# Sorbitol dehydrogenase (SORD) in Equus caballus

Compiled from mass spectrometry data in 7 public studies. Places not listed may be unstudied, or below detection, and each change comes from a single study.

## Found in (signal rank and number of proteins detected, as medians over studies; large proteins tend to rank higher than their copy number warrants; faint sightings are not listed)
yolk sac fluid  #180 of 660 (1 study)
right atrium  #750 of 3900 (2 studies, 240 to 1300)
left ventricle  #1100 of 3600 (2 studies, 360 to 1900)
common digital extensor tendon  #1300 of 3800 (1 study)
left atrium  #1200 of 3100 (3 studies, 240 to 1400)
right ventricle  #1600 of 4600 (1 study)
endometrium  #1100 of 2000 (1 study)
superficial digital flexor tendon  #1700 of 4600 (1 study)
deep digital flexor tendon  #1700 of 3900 (1 study)
articular cartilage  #2000 of 3000 (1 study)